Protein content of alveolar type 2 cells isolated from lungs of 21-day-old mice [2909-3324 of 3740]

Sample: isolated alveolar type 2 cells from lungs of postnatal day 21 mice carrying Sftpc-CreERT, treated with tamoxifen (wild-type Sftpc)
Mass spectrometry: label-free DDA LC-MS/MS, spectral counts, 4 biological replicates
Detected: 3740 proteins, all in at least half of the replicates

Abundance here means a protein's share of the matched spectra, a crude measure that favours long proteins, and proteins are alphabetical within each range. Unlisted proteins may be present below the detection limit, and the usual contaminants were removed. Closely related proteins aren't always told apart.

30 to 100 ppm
Aak1, AP2-associated protein kinase 1 [Q3UHJ0]
Abraxas2, BRISC complex subunit Abraxas 2 [Q3TCJ1]
Acot8, Acyl-coenzyme A thioesterase 8 [P58137]
Actr1b, Beta-centractin [Q8R5C5]
Adgre5, Adhesion G protein-coupled receptor E5 [Q9Z0M6]
Adprh, ADP-ribosylhydrolase ARH1 [P54923]
Agr3, Anterior gradient protein 3 [Q8R3W7]
Aig1, Androgen-induced gene 1 protein [Q9D8B1]
Aip, AH receptor-interacting protein [O08915]
Akap13, A-kinase anchor protein 13 [E9Q394]
Akap17a, A-kinase anchoring protein 17A [A0AAA9WW07]
Akr1b10, aldose reductase [Q8BIV6]
Aldoc, Fructose-bisphosphate aldolase C [P05063]
Ankhd1, Ankyrin repeat and KH domain containing 1 [E9PUR0]
Ankmy2, Ankyrin repeat and MYND domain-containing protein 2 [Q3TPE9]
Ap3s1, AP-3 complex subunit sigma-1 [Q9DCR2]
Aqp1, Aquaporin-1 [Q02013]
Aqp4, Aquaporin-4 [P55088]
Aqr, RNA helicase aquarius [Q8CFQ3]
Arf5, ADP-ribosylation factor 5 [P84084]
Arfgap1, ADP-ribosylation factor GTPase-activating protein 1 [Q9EPJ9]
Arglu1, Arginine and glutamate-rich protein 1 [Q3UL36]
Arhgap21, Rho GTPase-activating protein 21 [Q6DFV3]
Arhgef1, Rho guanine nucleotide exchange factor 1 [Q61210]
Arid2, AT-rich interactive domain-containing protein 2 [E9Q7E2]
Arih1, E3 ubiquitin-protein ligase ARIH1 [Q9Z1K5]
Arl5a, ADP-ribosylation factor-like protein 5A [Q80ZU0]
Arl6, ADP-ribosylation factor-like protein 6 [O88848]
Arpc5l, Actin-related protein 2/3 complex subunit 5-like protein [Q9D898]
Ash2l, Set1/Ash2 histone methyltransferase complex subunit ASH2 [Q91X20]
Atp1b3, Sodium/potassium-transporting ATPase subunit beta-3 [P97370]
B9d1, B9 domain-containing protein 1 [Q9R1S0]
Bag5, BAG family molecular chaperone regulator 5 [Q8CI32]
Bak1, Bcl-2 homologous antagonist/killer [O08734]
Bcl2l1, Bcl-2-like protein 1 [Q64373]
Bcr, Breakpoint cluster region protein [Q6PAJ1]
Bles03, UPF0696 protein C11orf68 homolog [Q8VD62]
Bptf, Bromodomain PHD finger transcription factor [A2A654]
Brk1, Protein BRICK1 [Q91VR8]
Btaf1, B-TFIID TATA-box binding protein associated factor 1 [E9QAE3]
C1qbp, Complement component 1 Q subcomponent-binding protein, mitochondrial [O35658]
C5, Complement C5 [P06684]
Cadm1, Cell adhesion molecule 1 [Q8R5M8]
Calcoco1, Calcium-binding and coiled-coil domain-containing protein 1 [Q8CGU1]
Casp3, Caspase-3 [P70677]
Casp8, Caspase-8 [O89110]
Ccdc12, Coiled-coil domain-containing protein 12 [Q8R344]
Ccdc127, Coiled-coil domain-containing protein 127 [Q3TC33]
Ccdc181, Coiled-coil domain-containing protein 181 [Q80ZU5]
Ccdc25, Coiled-coil domain-containing protein 25 [Q78PG9]
Cd151, CD151 antigen [O35566]
Cd44, CD44 antigen [P15379]
Cd59a, CD59A glycoprotein [O55186]
Cdc73, Parafibromin [Q8JZM7]
Cdk2, Cyclin-dependent kinase 2 [P97377]
Cdk5, Cyclin-dependent kinase 5 [P49615]
Cds2, Phosphatidate cytidylyltransferase 2 [Q99L43]
Ces1, Liver carboxylesterase 1 [Q8VCC2]
Cfap36, Cilia- and flagella-associated protein 36 [Q8C6E0]
Chd3, Chromodomain helicase DNA binding protein 3 [B1AR17]
Chid1, Chitinase domain-containing protein 1 [Q922Q9]
Chmp3, Charged multivesicular body protein 3 [Q9CQ10]
Chmp5, Charged multivesicular body protein 5 [Q9D7S9]
Chmp6, Charged multivesicular body protein 6 [P0C0A3]
Ciapin1, Anamorsin [Q8WTY4]
Clasp1, CLIP-associating protein 1 [Q80TV8]
Cldn10, Claudin-10 [Q9Z0S6]
Cluh, Clustered mitochondria protein homolog [Q5SW19]
Cmbl, Carboxymethylenebutenolidase homolog [Q8R1G2]
Cmc1, COX assembly mitochondrial protein homolog [Q9CPZ8]
Cnot3, CCR4-NOT transcription complex subunit 3 [Q8K0V4]
Cnpy3, Protein canopy homolog 3 [Q9DAU1]
Cobl, Protein cordon-bleu [Q5NBX1]
Col3a1, Collagen alpha-1(III) chain [P08121]
Col5a3, Collagen type V alpha 3 chain [Q9JLI2]
Colgalt1, Procollagen galactosyltransferase 1 [Q8K297]
Commd6, COMM domain-containing protein 6 [Q3V4B5]
Commd8, COMM domain-containing protein 8 [Q9CZG3]
Copz2, Coatomer subunit zeta-2 [Q9JHH9]
Coq3, Ubiquinone biosynthesis O-methyltransferase, mitochondrial [Q8BMS4]
Crnkl1, Crooked neck-like protein 1 [P63154]
Csnk1d, Casein kinase I isoform delta [Q9DC28]
Csnk2a2, Casein kinase II subunit alpha' [O54833]
Cst3, Cystatin-C [P21460]
Cstf1, Cleavage stimulation factor subunit 1 [Q99LC2]
Cwc22, Pre-mRNA-splicing factor CWC22 homolog [Q8C5N3]
Cyp2b19, Cytochrome P450 2B19 [O55071]
Cyp51a1, Lanosterol 14-alpha demethylase [Q8K0C4]
Dapk2, Death-associated protein kinase 2 [Q8VDF3]
Dcaf7, DDB1- and CUL4-associated factor 7 [P61963]
Ddrgk1, DDRGK domain-containing protein 1 [Q80WW9]
Ddx41, Probable ATP-dependent RNA helicase DDX41 [Q91VN6]
Deptor, DEP domain-containing mTOR-interacting protein [Q570Y9]
Dnaaf10, Dynein axonemal assembly factor 10 [Q8BGF3]
Dnah6, Dynein, axonemal, heavy chain 6 [E9Q0B6]
Dnai4, Dynein axonemal intermediate chain 4 [E9PYY5]
Dnajb1, DnaJ homolog subfamily B member 1 [Q9QYJ3]
Dnajc2, DnaJ homolog subfamily C member 2 [P54103]
Dnali1, Axonemal dynein light intermediate polypeptide 1 [Q8BVN8]
Dnm3, Dynamin-3 [Q8BZ98]
Drap1, Dr1-associated corepressor [Q9D6N5]
Dtd2, D-aminoacyl-tRNA deacylase 2 [Q8BHA3]
Dydc2, DPY30 domain containing 2 [Q9D3X8]
Dzip1l, Cilium assembly protein DZIP1L [Q499E4]
Echdc1, Ethylmalonyl-CoA decarboxylase [Q9D9V3]
Eef1e1, Eukaryotic translation elongation factor 1 epsilon-1 [Q9D1M4]
Efr3a, Protein EFR3 homolog A [Q8BG67]
Eif2b1, Translation initiation factor eIF2B subunit alpha [Q99LC8]
Eif2b2, Translation initiation factor eIF2B subunit beta [Q99LD9]
Elmo3, Engulfment and cell motility protein 3 [Q8BYZ7]
Eloa, Elongin-A [Q8CB77]
Elovl1, Very long chain fatty acid elongase 1 [Q9JLJ5]
Emc4, ER membrane protein complex subunit 4 [Q9CZX9]
Eml3, Echinoderm microtubule-associated protein-like 3 [Q8VC03]
Endog, Endonuclease G, mitochondrial [O08600]
Enoph1, Enolase-phosphatase E1 [Q8BGB7]
Ensa, Alpha-endosulfine [P60840]
Epx, Eosinophil peroxidase [P49290]
Erc1, ELKS/Rab6-interacting/CAST family member 1 [Q99MI1]
Esr1, Estrogen receptor [P19785]
Esrp2, Epithelial splicing regulatory protein 2 [Q8K0G8]
Ethe1, Persulfide dioxygenase ETHE1, mitochondrial [Q9DCM0]
Exoc1, Exocyst complex component 1 [Q8R3S6]
Exoc4, Exocyst complex component 4 [O35382]
Exoc7, Exocyst complex component 7 [O35250]
Exosc8, Exosome complex component RRP43 [Q9D753]
Fads1, Acyl-CoA (8-3)-desaturase [Q920L1]
Fam114a2, Protein FAM114A2 [Q8VE88]
Fam177a1, Protein FAM177A1 [Q8BR63]
Fam20b, Glycosaminoglycan xylosylkinase [Q8VCS3]
Fam50a, Protein FAM50A [Q9WV03]
Fars2, Phenylalanine--tRNA ligase, mitochondrial [Q99M01]
Fbp1, Fructose-1,6-bisphosphatase 1 [Q9QXD6]
Fbxl20, F-box/LRR-repeat protein 20 [Q9CZV8]
Fbxo6, F-box only protein 6 [Q9QZN4]
Fen1, Flap endonuclease 1 [P39749]
Fgf1, Fibroblast growth factor 1 [P61148]
Fkbp5, Peptidyl-prolyl cis-trans isomerase FKBP5 [Q64378]
Fmo5, Flavin-containing monooxygenase 5 [P97872]
Fntb, Protein farnesyltransferase subunit beta [Q8K2I1]
Fto, Alpha-ketoglutarate-dependent dioxygenase FTO [Q8BGW1]
Galnt3, Polypeptide N-acetylgalactosaminyltransferase 3 [P70419]
Gatd1, Glutamine amidotransferase-like class 1 domain-containing protein 1 [Q8BFQ8]
Gcat, 2-amino-3-ketobutyrate coenzyme A ligase, mitochondrial [O88986]
Gid8, Glucose-induced degradation protein 8 homolog [Q9D7M1]
Glrx5, Glutaredoxin-related protein 5, mitochondrial [Q80Y14]
Gmpr2, GMP reductase 2 [Q99L27]
Gnpda1, Glucosamine-6-phosphate deaminase 1 [O88958]
Golph3, Golgi phosphoprotein 3 [Q9CRA5]
Gpkow, G-patch domain and KOW motifs-containing protein [Q56A08]
Grk2, Beta-adrenergic receptor kinase 1 [Q99MK8]
Gstm7, Glutathione S-transferase Mu 7 [Q80W21]
Gtf2f1, General transcription factor IIF subunit 1 [Q3THK3]
Gtf2f2, General transcription factor IIF subunit 2 [Q8R0A0]
Gtf3c5, General transcription factor 3C polypeptide 5 [Q8R2T8]
H2-Aa, H-2 class II histocompatibility antigen, A-B alpha chain [P14434]
Hdac3, Histone deacetylase 3 [O88895]
Hddc2, 5'-deoxynucleotidase HDDC2 [Q3SXD3]
Hmces, Abasic site processing protein HMCES [Q8R1M0]
Hmgcs1, Hydroxymethylglutaryl-CoA synthase, cytoplasmic [Q8JZK9]
Hook1, Protein Hook homolog 1 [Q8BIL5]
Hs2st1, Heparan sulfate 2-O-sulfotransferase 1 [Q8R3H7]
Hsdl1, Inactive hydroxysteroid dehydrogenase-like protein 1 [Q8BTX9]
Iba57, Iron-sulfur cluster assembly factor IBA57, mitochondrial [Q8CAK1]
Ifitm3, Interferon-induced transmembrane protein 3 [Q9CQW9]
Ift20, Intraflagellar transport protein 20 homolog [Q61025]
Ikbip, Inhibitor of nuclear factor kappa-B kinase-interacting protein [Q9DBZ1]
Il33, Interleukin-33 [Q8BVZ5]
Inpp1, Inositol polyphosphate 1-phosphatase [P49442]
Ints3, Integrator complex subunit 3 [Q7TPD0]
Ints4, Integrator complex subunit 4 [Q8CIM8]
Irf2bpl, Probable E3 ubiquitin-protein ligase IRF2BPL [Q8K3X4]
Irf3, Interferon regulatory factor 3 [P70671]
Isg15, Ubiquitin-like protein ISG15 [Q64339]
Itga7, Integrin alpha-7 [Q61738]
Jund, Transcription factor JunD [P15066]
Kank3, KN motif and ankyrin repeat domain-containing protein 3 [Q9Z1P7]
Kif2a, Kinesin-like protein KIF2A [P28740]
Kifap3, Kinesin-associated protein 3 [P70188]
Kifbp, KIF-binding protein [Q6ZPU9]
Kpna3, Importin subunit alpha-4 [O35344]
Lama2, Laminin subunit alpha-2 [Q60675]
Lamb3, Laminin subunit beta-3 [Q61087]
Lamp3, Lysosome-associated membrane glycoprotein 3 [Q7TST5]
Lamtor1, Ragulator complex protein LAMTOR1 [Q9CQ22]
Lamtor4, Ragulator complex protein LAMTOR4 [Q8CF66]
Las1l, Ribosomal biogenesis protein LAS1L [A2BE28]
Leo1, RNA polymerase-associated protein LEO1 [Q5XJE5]
Lhpp, Phospholysine phosphohistidine inorganic pyrophosphate phosphatase [Q9D7I5]
Lin7c, Protein lin-7 homolog C [O88952]
Lnpk, Endoplasmic reticulum junction formation protein lunapark [Q7TQ95]
Lpgat1, Acyl-CoA:lysophosphatidylglycerol acyltransferase 1 [Q91YX5]
Lsm12, Protein LSM12 [Q9D0R8]
Lsm14a, Protein LSM14 homolog A [Q8K2F8]
Lyz1, Lysozyme C-1 [P17897]
Maip1, m-AAA protease-interacting protein 1, mitochondrial [Q8BHE8]
Map1a, Microtubule-associated protein 1A [Q9QYR6]
Mapk12, Mitogen-activated protein kinase 12 [O08911]
Mapk13, Mitogen-activated protein kinase 13 [Q9Z1B7]
Marchf5, E3 ubiquitin-protein ligase MARCHF5 [Q3KNM2]
Marcksl1, MARCKS-related protein [P28667]
Mbd3, Methyl-CpG-binding domain protein 3 [Q9Z2D8]
Mbp, Myelin basic protein [P04370]
Mcm4, DNA replication licensing factor MCM4 [P49717]
Mcur1, Mitochondrial calcium uniporter regulator 1 [Q9CXD6]
Mff, Mitochondrial fission factor [Q6PCP5]
Mfsd10, Major facilitator superfamily domain-containing protein 10 [Q9D2V8]
Mgat1, Alpha-1,3-mannosyl-glycoprotein 2-beta-N-acetylglucosaminyltransferase [P27808]
Mgat3, Beta-1,4-mannosyl-glycoprotein 4-beta-N-acetylglucosaminyltransferase [Q10470]
Micu2, Calcium uptake protein 2, mitochondrial [Q8CD10]
Mipep, Mitochondrial intermediate peptidase [A6H611]
Mob1a, MOB kinase activator 1A [Q921Y0]
Mpp7, MAGUK p55 subfamily member 7 [Q8BVD5]
Mpv17, Mitochondrial inner membrane protein Mpv17 [P19258]
Mrfap1, MORF4 family-associated protein 1 [Q9CQL7]
Mrpl1, Large ribosomal subunit protein uL1m [Q99N96]
Mrpl19, Large ribosomal subunit protein bL19m [Q9D338]
Mrpl3, Large ribosomal subunit protein uL3m [Q99N95]
Mrpl38, Large ribosomal subunit protein mL38 [Q8K2M0]
Mrpl41, Large ribosomal subunit protein mL41 [Q9CQN7]
Mrpl43, Large ribosomal subunit protein mL43 [Q99N89]
Mrpl47, Large ribosomal subunit protein uL29m [Q8K2Y7]
Mrps5, Small ribosomal subunit protein uS5m [Q99N87]
Mrto4, mRNA turnover protein 4 homolog [Q9D0I8]
Msi2, RNA-binding protein Musashi homolog 2 [Q920Q6]
Mtmr12, Myotubularin-related protein 12 [Q80TA6]
Mtmr9, Myotubularin-related protein 9 [Q9Z2D0]
Mxra7, Matrix-remodeling-associated protein 7 [Q9CZH7]
Myd88, Myeloid differentiation primary response protein MyD88 [P22366]
Ncbp2, Nuclear cap-binding protein subunit 2 [Q9CQ49]
Nck1, SH2/SH3 adapter protein Nck1 [Q99M51]
Ncor2, Nuclear receptor corepressor 2 [Q9WU42]
Ndufaf7, Protein arginine methyltransferase NDUFAF7, mitochondrial [Q9CWG8]
Ndufb1, NADH dehydrogenase [ubiquinone] 1 beta subcomplex subunit 1 [P0DN34]
Nfic, Nuclear factor 1 C-type [P70255]
Nfu1, NFU1 iron-sulfur cluster scaffold homolog, mitochondrial [Q9QZ23]
Nipsnap3b, Protein NipSnap homolog 3B [Q9CQE1]
Nmt2, Glycylpeptide N-tetradecanoyltransferase 2 [O70311]
Nop16, Nucleolar protein 16 [Q9CPT5]
Nphp4, Nephrocystin-4 [P59240]
Nt5c3a, Cytosolic 5'-nucleotidase 3A [Q9D020]
Nt5e, 5'-nucleotidase [Q61503]
Nudcd2, NudC domain-containing protein 2 [Q9CQ48]
Nudcd3, NudC domain-containing protein 3 [Q8R1N4]
Nup188, Nucleoporin NUP188 [Q6ZQH8]
Nutf2, Nuclear transport factor 2 [P61971]
Ocln, Occludin [Q61146]
Oga, Protein O-GlcNAcase [Q9EQQ9]
Osbpl3, Oxysterol-binding protein-related protein 3 [Q9DBS9]
P4ha2, Prolyl 4-hydroxylase subunit alpha-2 [Q60716]
Palmd, Palmdelphin [Q9JHU2]
Parp12, Protein mono-ADP-ribosyltransferase PARP12 [Q8BZ20]
Parp9, Protein mono-ADP-ribosyltransferase PARP9 [Q8CAS9]
Pbdc1, Protein PBDC1 [Q9D0B6]
Pbx1, Pre-B-cell leukemia transcription factor 1 [P41778]
Pcyt2, Ethanolamine-phosphate cytidylyltransferase [Q922E4]
Pde2a, cGMP-dependent 3',5'-cyclic phosphodiesterase [Q922S4]
Pdlim3, PDZ and LIM domain protein 3 [O70209]
Pdp1, [Pyruvate dehydrogenase [acetyl-transferring]]-phosphatase 1, mitochondrial [Q3UV70]
Pfkfb4, 6-phosphofructo-2-kinase/fructose-2,6-bisphosphatase 4 [Q6DTY7]
Pfkp, ATP-dependent 6-phosphofructokinase, platelet type [Q9WUA3]
Pggt1b, Geranylgeranyl transferase type-1 subunit beta [Q8BUY9]
Pglyrp1, Peptidoglycan recognition protein 1 [O88593]
Pibf1, Progesterone immunomodulatory binding factor 1 [E9Q6K3]
Piezo1, Piezo-type mechanosensitive ion channel component 1 [E2JF22]
Pik3ca, Phosphatidylinositol 4,5-bisphosphate 3-kinase catalytic subunit alpha isoform [P42337]
Plcd1, 1-phosphatidylinositol 4,5-bisphosphate phosphodiesterase delta-1 [Q8R3B1]
Plekha7, Pleckstrin homology domain-containing family A member 7 [Q3UIL6]
Plod3, Multifunctional procollagen lysine hydroxylase and glycosyltransferase LH3 [Q9R0E1]
Plp2, Proteolipid protein 2 [Q9R1Q7]
Pm20d1, N-fatty-acyl-amino acid synthase/hydrolase PM20D1 [Q8C165]
Poc1b, POC1 centriolar protein homolog B [Q8BHD1]
Pold1, DNA polymerase delta catalytic subunit [P52431]
Polr2g, DNA-directed RNA polymerase II subunit RPB7 [P62488]
Ppig, Peptidyl-prolyl cis-trans isomerase G [A2AR02]
Ppil2, RING-type E3 ubiquitin-protein ligase PPIL2 [Q9D787]
Ppil3, Peptidyl-prolyl cis-trans isomerase-like 3 [Q9D6L8]
Ppp1ca, Serine/threonine-protein phosphatase PP1-alpha catalytic subunit [P62137]
Prg2, Bone marrow proteoglycan [Q61878]
Prorsd1, Prolyl-tRNA synthetase associated domain-containing protein 1 [Q9D820]
Prr15l, Proline-rich protein 15-like protein [Q8JZM2]
Psmd10, 26S proteasome non-ATPase regulatory subunit 10 [Q9Z2X2]
Psmf1, Proteasome inhibitor PI31 subunit [Q8BHL8]
Psmg2, Proteasome assembly chaperone 2 [Q9EST4]
Ptcd3, Small ribosomal subunit protein mS39 [Q14C51]
Pwp1, Periodic tryptophan protein 1 homolog [Q99LL5]
Qtrt1, Queuine tRNA-ribosyltransferase catalytic subunit 1 [Q9JMA2]
Rab12, Ras-related protein Rab-12 [P35283]
Rab3gap2, Rab3 GTPase-activating protein non-catalytic subunit [Q8BMG7]
Rab9a, Ras-related protein Rab-9A [Q9R0M6]
Rabggta, Geranylgeranyl transferase type-2 subunit alpha [Q9JHK4]
Rabl3, Rab-like protein 3 [Q9D4V7]
Rad23a, UV excision repair protein RAD23 homolog A [P54726]
Ralgapb, Ral GTPase-activating protein subunit beta [Q8BQZ4]
Rars2, Probable arginine--tRNA ligase, mitochondrial [Q3U186]
Rbm17, Splicing factor 45 [Q8JZX4]
Rbmx, RNA-binding motif protein, X chromosome [Q9WV02]
Rfc4, Replication factor C subunit 4 [Q99J62]
Rhoc, Rho-related GTP-binding protein RhoC [Q62159]
Ring1, E3 ubiquitin-protein ligase RING1 [O35730]
Rplp1, Large ribosomal subunit protein P1 [P47955]
Rrp9, U3 small nucleolar RNA-interacting protein 2 [Q91WM3]
Rsph14, Radial spoke head 14 homolog [Q9D3W1]
Rusf1, RUS family member 1 [Q91W34]
S100a4, Protein S100-A4 [P07091]
S100a8, Protein S100-A8 [P27005]
Samd9l, Sterile alpha motif domain-containing protein 9-like [Q69Z37]
Sap130, Histone deacetylase complex subunit SAP130 [Q8BIH0]
Saraf, Store-operated calcium entry-associated regulatory factor [Q8R3Q0]
Scaf8, SR-related and CTD-associated factor 8 [Q6DID3]
Sco1, Protein SCO1 homolog, mitochondrial [Q5SUC9]
Scrn3, Secernin-3 [Q3TMH2]
Scyl1, N-terminal kinase-like protein [Q9EQC5]
Sec24a, Protein transport protein Sec24A [Q3U2P1]
Selenoo, Protein adenylyltransferase SelO, mitochondrial [Q9DBC0]
Septin4, Septin-4 [P28661]
Septin5, Septin-5 [Q9Z2Q6]
Setd3, Actin-histidine N-methyltransferase [Q91WC0]
Sf3b5, Splicing factor 3B subunit 5 [Q923D4]
Sf3b6, Splicing factor 3B subunit 6 [P59708]
Sh3bgrl2, SH3 domain-binding glutamic acid-rich-like protein 2 [Q8BG73]
Skic2, Superkiller complex protein 2 [Q6NZR5]
Skic3, Superkiller complex protein 3 [F8VPK0]
Skt, Sickle tail protein [A2AQ25]
Slc16a11, Monocarboxylate transporter 11 [Q5NC32]
Slc1a4, Neutral amino acid transporter A [O35874]
Slc33a1, Acetyl-coenzyme A transporter 1 [Q99J27]
Slc38a10, Solute carrier family 38 member 10 [Q5I012]
Slc44a1, Choline transporter-like protein 1 [Q6X893]
Slc4a2, Anion exchange protein 2 [P13808]
Slc9a6, Sodium/hydrogen exchanger 6 [A1L3P4]
Slirp, SRA stem-loop-interacting RNA-binding protein, mitochondrial [Q9D8T7]
Smap1, Stromal membrane-associated protein 1 [Q91VZ6]
Smarcc1, SWI/SNF complex subunit SMARCC1 [P97496]
Smdt1, Essential MCU regulator, mitochondrial [Q9DB10]
Smpd1, Sphingomyelin phosphodiesterase [Q04519]
Smpdl3a, Cyclic GMP-AMP phosphodiesterase SMPDL3A [P70158]
Sorbs2, Sorbin and SH3 domain-containing protein 2 [Q3UTJ2]
Sowahc, Ankyrin repeat domain-containing protein SOWAHC [Q8C0J6]
Spag17, Sperm-associated antigen 17 [Q5S003]
Spcs1, Signal peptidase complex subunit 1 [Q9D958]
Spg21, Maspardin [Q9CQC8]
Spryd7, SPRY domain-containing protein 7 [Q3TFQ1]
Srd5a3, Polyprenal reductase [Q9WUP4]
Ssh3, Protein phosphatase Slingshot homolog 3 [Q8K330]
Ssna1, Microtubule nucleation factor SSNA1 [Q9JJ94]
Ssu72, RNA polymerase II subunit A C-terminal domain phosphatase SSU72 [Q9CY97]
Stag1, Cohesin subunit SA-1 [Q9D3E6]
Stard3nl, STARD3 N-terminal-like protein [Q9DCI3]
Stau1, Double-stranded RNA-binding protein Staufen homolog 1 [Q9Z108]
Strn, Striatin [O55106]
Stub1, E3 ubiquitin-protein ligase CHIP [Q9WUD1]
Supt4h1a, Transcription elongation factor SPT4-A [P63271]
Synm, Synemin [Q70IV5]
Syvn1, E3 ubiquitin-protein ligase synoviolin [Q9DBY1]
Tap2, Antigen peptide transporter 2 [P36371]
Tbc1d2b, TBC1 domain family member 2B [Q3U0J8]
Tcte1, Dynein regulatory complex subunit 5 [A6H639]
Tfip11, Tuftelin-interacting protein 11 [Q9ERA6]
Thoc5, THO complex subunit 5 homolog [Q8BKT7]
Thoc6, THO complex subunit 6 homolog [Q5U4D9]
Timm23, Mitochondrial import inner membrane translocase subunit Tim23 [Q9WTQ8]
Tiprl, TIP41-like protein [Q8BH58]
Tmem163, Transmembrane protein 163 [Q8C996]
Tmem165, Putative divalent cation/proton antiporter TMEM165 [P52875]
Tmem176a, Transmembrane protein 176A [Q9DCS1]
Tmem176b, Transmembrane protein 176B [Q9R1Q6]
Tmem256, Transmembrane protein 256 [Q5F285]
Tmem50b, Transmembrane protein 50B [Q9D1X9]
Tmx2, Thioredoxin-related transmembrane protein 2 [Q9D710]
Top3b, DNA topoisomerase 3-beta-1 [Q9Z321]
Tor1aip2, Torsin-1A-interacting protein 2 [Q8BYU6]
Tor1b, Torsin-1B [Q9ER41]
Tprg1l, Tumor protein p63-regulated gene 1-like protein [Q9DBS2]
Trappc10, Trafficking protein particle complex subunit 10 [Q3TLI0]
Trappc11, Trafficking protein particle complex subunit 11 [B2RXC1]
Trappc13, Trafficking protein particle complex subunit 13 [Q3TIR1]
Trappc9, Trafficking protein particle complex subunit 9 [Q3U0M1]
Trim12c, Tripartite motif-containing 12C [D3Z3L3]
Trip12, E3 ubiquitin-protein ligase TRIP12 [G5E870]
Trmt2a, tRNA (uracil-5-)-methyltransferase homolog A [Q8BNV1]
Tsnax, Translin-associated protein X [Q9QZE7]
Tsr2, Pre-rRNA-processing protein TSR2 homolog [Q8C8T8]
Ttc9, Tetratricopeptide repeat protein 9A [Q3V038]
Ttn, Titin [A2ASS6]
Ubap2, Ubiquitin-associated protein 2 [Q91VX2]
Ube3c, Ubiquitin-protein ligase E3C [Q80U95]
Ube4a, Ubiquitin conjugation factor E4 A [E9Q735]
Uevld, Ubiquitin-conjugating enzyme E2 variant 3 [Q3U1V6]
Ufd1, Ubiquitin recognition factor in ER-associated degradation protein 1 [P70362]
Umps, Uridine 5'-monophosphate synthase [P13439]
Use1, Vesicle transport protein USE1 [Q9CQ56]
Vkorc1, Vitamin K epoxide reductase complex subunit 1 [Q9CRC0]
Vps11, Vacuolar protein sorting-associated protein 11 homolog [Q91W86]
Vps16, Vacuolar protein sorting-associated protein 16 homolog [Q920Q4]
Vti1b, Vesicle transport through interaction with t-SNAREs homolog 1B [O88384]
Wdr26, WD repeat-containing protein 26 [Q8C6G8]
Wdr33, pre-mRNA 3' end processing protein WDR33 [Q8K4P0]
Wdr37, WD repeat-containing protein 37 [Q8CBE3]
Wdr7, WD repeat-containing protein 7 [Q920I9]
Wdr81, WD repeat-containing protein 81 [Q5ND34]
Wdr91, WD repeat-containing protein 91 [Q7TMQ7]
Wrnip1, ATPase WRNIP1 [Q91XU0]
Xab2, Pre-mRNA-splicing factor SYF1 [Q9DCD2]
Xpot, Exportin-T [Q9CRT8]
Xrcc1, DNA repair protein XRCC1 [Q60596]
Xrcc6, X-ray repair cross-complementing protein 6 [P23475]
Yif1b, Protein YIF1B [Q9CX30]
Yipf3, Protein YIPF3 [Q3UDR8]
Yipf4, Protein YIPF4 [Q8C407]
Zc3h13, Zinc finger CCCH domain-containing protein 13 [E9Q784]
Zc3h15, Zinc finger CCCH domain-containing protein 15 [Q3TIV5]
Zc3h4, Zinc finger CCCH domain-containing protein 4 [Q6ZPZ3]
Zfpl1, Zinc finger protein-like 1 [Q9DB43]
Znf706, Zinc finger protein 706 [Q9D115]
Zpr1, Zinc finger protein ZPR1 [Q62384]